Title: CKM (creatine kinase, muscle) in Equus caballus [ENSECAP00000019848]

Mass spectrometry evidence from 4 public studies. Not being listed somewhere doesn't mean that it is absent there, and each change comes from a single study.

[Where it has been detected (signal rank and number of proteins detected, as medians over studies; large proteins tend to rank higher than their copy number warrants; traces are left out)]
- left ventricle [#2 of 3600 (2 studies, 1 to 4)]
- left atrium [#3 of 3100 (3 studies, 2 to 5)]
- right atrium [#4 of 3900 (2 studies, 2 to 5)]
- right ventricle [#4 of 4600 (1 study)]

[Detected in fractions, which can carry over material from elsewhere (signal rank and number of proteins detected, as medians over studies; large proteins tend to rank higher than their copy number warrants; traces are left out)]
- blood plasma, depleted of abundant proteins [#230 of 930 (1 study)]